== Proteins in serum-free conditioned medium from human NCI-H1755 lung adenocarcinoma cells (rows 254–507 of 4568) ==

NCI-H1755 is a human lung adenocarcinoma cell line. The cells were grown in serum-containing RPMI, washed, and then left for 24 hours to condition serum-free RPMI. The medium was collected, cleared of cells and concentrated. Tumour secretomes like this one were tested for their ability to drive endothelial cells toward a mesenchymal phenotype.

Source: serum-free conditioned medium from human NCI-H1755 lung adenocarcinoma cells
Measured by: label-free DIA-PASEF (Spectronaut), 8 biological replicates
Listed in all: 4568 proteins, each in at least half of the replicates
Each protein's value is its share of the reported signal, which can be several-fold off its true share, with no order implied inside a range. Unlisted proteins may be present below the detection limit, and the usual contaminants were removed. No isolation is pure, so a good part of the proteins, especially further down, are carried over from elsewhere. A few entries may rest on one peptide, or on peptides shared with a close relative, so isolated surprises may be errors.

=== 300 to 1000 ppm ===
Actin, cytoplasmic 2 (ACTG1): usual location: cytoplasm and cytoskeleton; Alpha-actinin-1 (ACTN1): usual location: cytoplasm and cytoskeleton; Actin-related protein 2 (ACTR2): usual location: cytoplasm and cytoskeleton; Actin-related protein 3 (ACTR3): usual location: cytoplasm and cytoskeleton; Activator of 90 kDa heat shock protein ATPase homolog 1 (AHSA1): usual location: cytoplasm and cytosol; Adenylate kinase 2, mitochondrial (AK2): usual location: mitochondrion; Aldo-keto reductase family 1 member A1 (AKR1A1): usual location: cytoplasm and cytosol; THO complex subunit 4 (ALYREF): usual location: nucleus and cytoplasm; Amyloid-beta precursor protein (APP): usual location: cell membrane and membrane; ADP-ribosylation factor 3 (ARF3/ARF1): usual location: Golgi and cytoplasm; Rho guanine nucleotide exchange factor 40 (ARHGEF40): usual location: cytoplasm; Actin-related protein 2/3 complex subunit 1B (ARPC1B): usual location: cytoplasm and cytoskeleton; Actin-related protein 2/3 complex subunit 2 (ARPC2): usual location: cytoplasm and cytoskeleton; Actin-related protein 2/3 complex subunit 3 (ARPC3): usual location: cytoplasm and cytoskeleton; Actin-related protein 2/3 complex subunit 5 (ARPC5): usual location: cytoplasm and cytoskeleton; Beta-1,4-galactosyltransferase 1 (B4GALT1): usual location: Golgi and cell membrane; Flavin reductase (NADPH) (BLVRB): usual location: cytoplasm; BolA-like protein 2 (BOLA2): usual location: cytoplasm and nucleus; Basigin (BSG): usual location: melanosome and cell membrane; Complement C4-A (C4A): usual location: secreted and synapse; Calreticulin (CALR): usual location: endoplasmic reticulum and cytoplasm; Cullin-associated NEDD8-dissociated protein 1 (CAND1): usual location: cytoplasm and nucleus; Adenylyl cyclase-associated protein 1 (CAP1): usual location: cell membrane; F-actin-capping protein subunit alpha-1 (CAPZA1): usual location: cytoplasm and cytoskeleton; F-actin-capping protein subunit beta (CAPZB): usual location: cytoplasm and cytoskeleton.
Calpastatin (CAST); Caveolae-associated protein 1 (CAVIN1): usual location: membrane and caveola; Chromobox protein homolog 3 (CBX3): usual location: nucleus; Leucine-rich repeat transmembrane protein CCDC168 (CCDC168): usual location: membrane; CCN family member 1 (CCN1): usual location: secreted; T-complex protein 1 subunit beta (CCT2): usual location: cytoplasm; T-complex protein 1 subunit delta (CCT4): usual location: cytoplasm and melanosome; T-complex protein 1 subunit theta (CCT8): usual location: cytoplasm and cytoskeleton; Cofilin-2 (CFL2): usual location: nucleus and cytoplasm; Chloride intracellular channel protein 4 (CLIC4): usual location: cytoplasm and cytoskeleton; Clathrin light chain A (CLTA): usual location: cytoplasmic vesicle membrane and membrane; Clathrin heavy chain 1 (CLTC): usual location: cytoplasmic vesicle membrane and membrane; Clusterin (CLU): usual location: secreted and cytoplasm; Calponin-2 (CNN2); Collagen alpha-2(VI) chain (COL6A2): usual location: secreted and extracellular space; Coatomer subunit beta' (COPB2): usual location: cytoplasm and cytosol; Coronin-1C (CORO1C): usual location: cell membrane and cell projection; Cytochrome c oxidase subunit 5B, mitochondrial (COX5B): usual location: mitochondrion; Carboxypeptidase A4 (CPA4): usual location: secreted; Carboxypeptidase E (CPE): usual location: cytoplasmic vesicle and secretory vesicle; Crk-like protein (CRKL); Citrate synthase, mitochondrial (CS): usual location: mitochondrion; Exportin-2 (CSE1L): usual location: cytoplasm and nucleus; Catenin alpha-1 (CTNNA1): usual location: cytoplasm and cytoskeleton; Cathepsin B (CTSB): usual location: lysosome and melanosome.
Dipeptidyl peptidase 1 (CTSC): usual location: lysosome; Src substrate cortactin (CTTN): usual location: cytoplasm and cytoskeleton; CYFIP-related Rac1 interactor B (CYRIB): usual location: membrane and mitochondrion; Dystroglycan 1 (DAG1): usual location: secreted and extracellular space; Acyl-CoA-binding protein (DBI): usual location: endoplasmic reticulum and Golgi; N(G),N(G)-dimethylarginine dimethylaminohydrolase 1 (DDAH1); DNA damage-binding protein 1 (DDB1): usual location: cytoplasm and nucleus; D-dopachrome decarboxylase (DDT): usual location: cytoplasm; Probable ATP-dependent RNA helicase DDX5 (DDX5): usual location: nucleus and nucleolus; ATP-dependent RNA helicase A (DHX9): usual location: nucleus and nucleoplasm; Dihydrolipoyl dehydrogenase, mitochondrial (DLD): usual location: mitochondrion and nucleus; DnaJ homolog subfamily C member 8 (DNAJC8): usual location: nucleus; Aspartyl aminopeptidase (DNPEP): usual location: cytoplasm; Dihydropyrimidinase-related protein 4 (DPYSL4): usual location: cytoplasm; Enoyl-CoA hydratase, mitochondrial (ECHS1): usual location: mitochondrion; Endothelial differentiation-related factor 1 (EDF1): usual location: cytoplasm and nucleus; EGF-like repeat and discoidin I-like domain-containing protein 3 (EDIL3): usual location: secreted; Elongation factor 1-alpha 2 (EEF1A2): usual location: endoplasmic reticulum; Elongation factor 1-beta (EEF1B2); Eukaryotic translation initiation factor 3 subunit B (EIF3B): usual location: cytoplasm and stress granule; Eukaryotic translation initiation factor 3 subunit G (EIF3G): usual location: cytoplasm and nucleus; Eukaryotic translation initiation factor 4B (EIF4B); Endoplasmic reticulum resident protein 29 (ERP29): usual location: endoplasmic reticulum and melanosome; RNA-binding protein EWS (EWSR1): usual location: nucleus and cytoplasm; Ezrin (EZR): usual location: apical cell membrane and cell projection.
Fumarylacetoacetase (FAH); Fumarate hydratase, mitochondrial (FH): usual location: mitochondrion and cytoplasm; Peptidyl-prolyl cis-trans isomerase FKBP3 (FKBP3): usual location: nucleus; RNA-binding protein FUS (FUS): usual location: nucleus; Galactose mutarotase (GALM): usual location: cytoplasm; Polypeptide N-acetylgalactosaminyltransferase 2 (GALNT2): usual location: Golgi and secreted; Glycine--tRNA ligase (GARS1): usual location: cytoplasm and cell projection; Guanylate-binding protein 1 (GBP1): usual location: cytoplasmic vesicle membrane and Golgi; Lactoylglutathione lyase (GLO1); Glutaredoxin-3 (GLRX3): usual location: cytoplasm and cytosol; Glutamate dehydrogenase 1, mitochondrial (GLUD1): usual location: mitochondrion and endoplasmic reticulum; N-acetylglucosamine-6-sulfatase (GNS): usual location: lysosome; Aspartate aminotransferase, cytoplasmic (GOT1): usual location: cytoplasm; Histone H1.2 (H1-2): usual location: nucleus and chromosome; Histone H1.4 (H1-4): usual location: nucleus and chromosome; Histone H1.5 (H1-5): usual location: nucleus and chromosome; Histone H2A.Z (H2AZ1/H2AZ2): usual location: nucleus and chromosome; Histone H2B type 1-J (H2BC11/H2BC17/H2BC3/…): usual location: nucleus and chromosome; Hepatoma-derived growth factor (HDGF): usual location: nucleus and cytoplasm; Hepatoma-derived growth factor-related protein 2 (HDGFL2): usual location: nucleus and cytoplasm; Beta-hexosaminidase subunit beta (HEXB): usual location: lysosome and cytoplasmic vesicle; High mobility group protein B1 (HMGB1): usual location: nucleus and chromosome; High mobility group protein B3 (HMGB3): usual location: nucleus and chromosome; Heterogeneous nuclear ribonucleoprotein A3 (HNRNPA3): usual location: nucleus; Heterogeneous nuclear ribonucleoprotein D-like (HNRNPDL): usual location: nucleus and cytoplasm.
Heterogeneous nuclear ribonucleoprotein F (HNRNPF): usual location: nucleus and nucleoplasm; Heterogeneous nuclear ribonucleoprotein R (HNRNPR): usual location: nucleus and microsome; Heat shock 70 kDa protein 4 (HSPA4): usual location: cytoplasm; Stress-70 protein, mitochondrial (HSPA9): usual location: mitochondrion and nucleus; Heat shock protein beta-1 (HSPB1): usual location: cytoplasm and nucleus; Basement membrane-specific heparan sulfate proteoglycan core protein (HSPG2): usual location: secreted and extracellular space; Heat shock protein 105 kDa (HSPH1): usual location: cytoplasm; Serine protease HTRA1 (HTRA1): usual location: cell membrane and secreted; Insulin-like growth factor-binding protein 6 (IGFBP6): usual location: secreted; Interleukin enhancer-binding factor 3 (ILF3): usual location: nucleus and nucleolus; Jupiter microtubule associated homolog 2 (JPT2): usual location: cytoplasm and nucleus; Far upstream element-binding protein 2 (KHSRP): usual location: nucleus and cytoplasm; Importin subunit beta-1 (KPNB1): usual location: cytoplasm and nucleus; Keratin, type II cytoskeletal 7 (KRT7): usual location: cytoplasm; Kynureninase (KYNU): usual location: cytoplasm and cytosol; Laminin subunit alpha-5 (LAMA5): usual location: secreted and extracellular space; Laminin subunit gamma-1 (LAMC1): usual location: secreted and extracellular space; Glutathione S-transferase LANCL1 (LANCL1): usual location: cytoplasm and cell membrane; Lysyl oxidase homolog 2 (LOXL2): usual location: secreted and extracellular space; U6 snRNA-associated Sm-like protein LSm3 (LSM3): usual location: nucleus; U6 snRNA-associated Sm-like protein LSm8 (LSM8): usual location: nucleus; Leukotriene A-4 hydrolase (LTA4H): usual location: cytoplasm; Latent-transforming growth factor beta-binding protein 3 (LTBP3): usual location: secreted and extracellular space; Acyl-protein thioesterase 1 (LYPLA1): usual location: cytoplasm and cell membrane; Protein mago nashi homolog 2 (MAGOHB): usual location: nucleus.
Microtubule-associated protein 1B (MAP1B): usual location: cytoplasm and cytoskeleton; Microtubule-associated protein 4 (MAP4): usual location: cytoplasm and cytoskeleton; Mitogen-activated protein kinase 1 (MAPK1): usual location: cytoplasm and cytoskeleton; Myristoylated alanine-rich C-kinase substrate (MARCKS): usual location: cell membrane and cytoplasm; S-adenosylmethionine synthase isoform type-2 (MAT2A); Myotrophin (MTPN): usual location: cytoplasm and nucleus; Myosin regulatory light chain 12B (MYL12B/MYL12A); Myosin light polypeptide 6 (MYL6); Nascent polypeptide-associated complex subunit alpha, muscle-specific form (NACA): usual location: cytoplasm and nucleus; Asparagine--tRNA ligase, cytoplasmic (NARS1): usual location: cytoplasm; Nuclear autoantigenic sperm protein (NASP): usual location: cytoplasm and nucleus; NPC intracellular cholesterol transporter 2 (NPC2): usual location: secreted and endoplasmic reticulum; Puromycin-sensitive aminopeptidase (NPEPPS): usual location: cytoplasm and cytosol; Nucleophosmin (NPM1): usual location: nucleus and nucleolus; Neuropilin-1 (NRP1): usual location: secreted and mitochondrion; Nucleobindin-2 (NUCB2): usual location: Golgi and membrane; Nuclear ubiquitous casein and cyclin-dependent kinase substrate 1 (NUCKS1): usual location: nucleus and chromosome; Nuclear migration protein nudC (NUDC): usual location: cytoplasm and cytoskeleton; NudC domain-containing protein 1 (NUDCD1): usual location: cytoplasm and nucleus; Obg-like ATPase 1 (OLA1): usual location: cytoplasm and nucleus; Immunoglobulin lambda-1 light chain (P0DOX8): usual location: secreted and cell membrane; Proliferation-associated protein 2G4 (PA2G4): usual location: cytoplasm and nucleus; Protein kinase C and casein kinase substrate in neurons protein 2 (PACSIN2): usual location: cytoplasm and cytoskeleton; Platelet-activating factor acetylhydrolase IB subunit beta (PAFAH1B1): usual location: cytoplasm and cytoskeleton; Bifunctional phosphoribosylaminoimidazole carboxylase/phosphoribosylaminoimidazole succinocarboxamide synthetase (PAICS).
Poly [ADP-ribose] polymerase 1 (PARP1): usual location: chromosome and nucleus; Poly(rC)-binding protein 3 (PCBP3): usual location: cytoplasm; Protocadherin gamma-B5 (PCDHGB5): usual location: cell membrane; Programmed cell death 6-interacting protein (PDCD6IP): usual location: cytoplasm and cytosol; Xaa-Pro dipeptidase (PEPD); ATP-dependent 6-phosphofructokinase, platelet type (PFKP): usual location: cytoplasm; Profilin-2 (PFN2): usual location: cytoplasm and cytoskeleton; Phosphoacetylglucosamine mutase (PGM3); Glycerol-3-phosphate phosphatase (PGP); 5'-3' exonuclease PLD3 (PLD3): usual location: endoplasmic reticulum and lysosome; Procollagen-lysine,2-oxoglutarate 5-dioxygenase 2 (PLOD2): usual location: rough endoplasmic reticulum membrane; Periostin (POSTN): usual location: Golgi and secreted; Phosphopantothenate--cysteine ligase (PPCS); Peptidyl-prolyl cis-trans isomerase C (PPIC): usual location: cytoplasm; Serine/threonine-protein phosphatase 2A 65 kDa regulatory subunit A alpha isoform (PPP2R1A): usual location: cytoplasm and nucleus; Lysosomal Pro-X carboxypeptidase (PRCP): usual location: lysosome; Peroxiredoxin-4 (PRDX4): usual location: cytoplasm and endoplasmic reticulum; Peroxiredoxin-5, mitochondrial (PRDX5): usual location: mitochondrion and cytoplasm; Glucosidase 2 subunit beta (PRKCSH): usual location: endoplasmic reticulum; Serine protease 23 (PRSS23): usual location: secreted; Proteasome subunit alpha type-3 (PSMA3): usual location: cytoplasm and nucleus; Proteasome subunit beta type-2 (PSMB2): usual location: cytoplasm and nucleus; Proteasome subunit beta type-3 (PSMB3): usual location: cytoplasm and nucleus; Proteasome subunit beta type-4 (PSMB4): usual location: cytoplasm and nucleus; Proteasome subunit beta type-5 (PSMB5): usual location: cytoplasm and nucleus.
Proteasome subunit beta type-6 (PSMB6): usual location: cytoplasm and nucleus; Proteasome subunit beta type-7 (PSMB7): usual location: cytoplasm and nucleus; Proteasome activator complex subunit 1 (PSME1); Proteasome activator complex subunit 2 (PSME2); Polypyrimidine tract-binding protein 1 (PTBP1): usual location: nucleus; Prostaglandin E synthase 3 (PTGES3): usual location: cytoplasm; Poly(U)-binding-splicing factor PUF60 (PUF60): usual location: nucleus; Glycogen phosphorylase, muscle form (PYGM); Rab11 family-interacting protein 1 (RAB11FIP1): usual location: recycling endosome and cytoplasmic vesicle; Ras-related protein Rab-7a (RAB7A): usual location: cytoplasmic vesicle and phagosome membrane; Ras-related C3 botulinum toxin substrate 1 (RAC1): usual location: cell membrane and melanosome; Arginine--tRNA ligase, cytoplasmic (RARS1): usual location: cytoplasm and cytosol; Histone-binding protein RBBP4 (RBBP4): usual location: nucleus and chromosome; Oligoribonuclease, mitochondrial (REXO2): usual location: mitochondrion and cytoplasm; Ribonuclease inhibitor (RNH1): usual location: cytoplasm and nucleus; Aminopeptidase B (RNPEP): usual location: secreted; Large ribosomal subunit protein eL22 (RPL22): usual location: cytoplasm; Large ribosomal subunit protein eL29 (RPL29): usual location: cytoplasm; Large ribosomal subunit protein eL6 (RPL6): usual location: cytoplasm and cytosol; Large ribosomal subunit protein uL10 (RPLP0): usual location: nucleus and cytoplasm; Large ribosomal subunit protein P2 (RPLP2); Small ribosomal subunit protein uS11 (RPS14): usual location: cytoplasm and nucleus; Small ribosomal subunit protein uS9 (RPS16): usual location: cytoplasm and nucleus; Small ribosomal subunit protein eS21 (RPS21): usual location: cytoplasm and cytosol; Small ribosomal subunit protein eS28 (RPS28): usual location: cytoplasm and cytosol.
Small ribosomal subunit protein uS3 (RPS3): usual location: cytoplasm and nucleus; Small ribosomal subunit protein eS8 (RPS8): usual location: cytoplasm and membrane; Reticulon-4 (RTN4): usual location: endoplasmic reticulum and cell membrane; RuvB-like 2 (RUVBL2): usual location: nucleus and nucleoplasm; Protein S100-A10 (S100A10); Protein S100-A11 (S100A11): usual location: cytoplasm and nucleus; Septin-2 (SEPTIN2): usual location: cytoplasm and cytoskeleton; Septin-9 (SEPTIN9): usual location: cytoplasm and cytoskeleton; SERPINE1 mRNA-binding protein 1 (SERBP1): usual location: cytoplasm and nucleus; Serpin H1 (SERPINH1): usual location: endoplasmic reticulum; Splicing factor 3B subunit 2 (SF3B2): usual location: nucleus; Splicing factor, proline- and glutamine-rich (SFPQ): usual location: nucleus and cytoplasm; Adapter SH3BGRL (SH3BGRL): usual location: cytoplasm and cytosol; SH3 domain-containing kinase-binding protein 1 (SH3KBP1): usual location: cytoplasm and cytoskeleton; SHC SH2 domain-binding protein 1 (SHCBP1): usual location: midbody and cytoplasm; Serine hydroxymethyltransferase, mitochondrial (SHMT2): usual location: mitochondrion and cytoplasm; Amino acid transporter heavy chain SLC3A2 (SLC3A2): usual location: apical cell membrane and cell membrane; Large neutral amino acids transporter small subunit 1 (SLC7A5): usual location: apical cell membrane and cell membrane; Spermine synthase (SMS); U1 small nuclear ribonucleoprotein 70 kDa (SNRNP70): usual location: nucleus and nucleoplasm; Small nuclear ribonucleoprotein Sm D2 (SNRPD2): usual location: cytoplasm and cytosol; Small nuclear ribonucleoprotein Sm D3 (SNRPD3): usual location: cytoplasm and cytosol; Small nuclear ribonucleoprotein E (SNRPE): usual location: cytoplasm and cytosol; Spectrin alpha chain, non-erythrocytic 1 (SPTAN1): usual location: cytoplasm and cytoskeleton; Sorcin (SRI): usual location: cytoplasm and sarcoplasmic reticulum membrane.
Lupus La protein (SSB): usual location: nucleus; Single-stranded DNA-binding protein, mitochondrial (SSBP1): usual location: mitochondrion; Stanniocalcin-2 (STC2): usual location: secreted; Stress-induced-phosphoprotein 1 (STIP1): usual location: cytoplasm and nucleus; Small ubiquitin-related modifier 1 (SUMO1): usual location: nucleus and cytoplasm; Heterogeneous nuclear ribonucleoprotein Q (SYNCRIP): usual location: cytoplasm and microsome; Synaptophysin-like protein 1 (SYPL1): usual location: cytoplasmic vesicle membrane and melanosome; Threonine--tRNA ligase 1, cytoplasmic (TARS1): usual location: cytoplasm; Tubulin-folding cofactor B (TBCB): usual location: cytoplasm and cytoskeleton; T-complex protein 1 subunit alpha (TCP1): usual location: cytoplasm and cytosol; Protein-glutamine gamma-glutamyltransferase 2 (TGM2): usual location: cytoplasm and cytosol; Talin-1 (TLN1): usual location: cell projection and ruffle membrane; Lamina-associated polypeptide 2, isoforms beta/gamma (TMPO): usual location: nucleus and cytoplasm; Tenascin (TNC): usual location: secreted and extracellular space; Translationally-controlled tumor protein (TPT1): usual location: cytoplasm; Transcription intermediary factor 1-beta (TRIM28): usual location: nucleus; Translin (TSN): usual location: cytoplasm and nucleus; Thioredoxin domain-containing protein 17 (TXNDC17): usual location: cytoplasm; Thioredoxin domain-containing protein 5 (TXNDC5): usual location: endoplasmic reticulum; SUMO-conjugating enzyme UBC9 (UBE2I): usual location: nucleus and cytoplasm; Ubiquitin-conjugating enzyme E2 K (UBE2K): usual location: cytoplasm; Ubiquitin-conjugating enzyme E2 N (UBE2N): usual location: nucleus and cytoplasm; Ubiquitin-conjugating enzyme E2 variant 1 (UBE2V1): usual location: nucleus; Ubiquitin carboxyl-terminal hydrolase 5 (USP5): usual location: cytoplasm and stress granule; Synaptic vesicle membrane protein VAT-1 homolog (VAT1): usual location: cytoplasm and mitochondrion.
Vacuolar protein sorting-associated protein 29 (VPS29): usual location: cytoplasm and membrane; X-ray repair cross-complementing protein 5 (XRCC5): usual location: nucleus and nucleolus; 14-3-3 protein eta (YWHAH); Zyxin (ZYX): usual location: cytoplasm and cytoskeleton.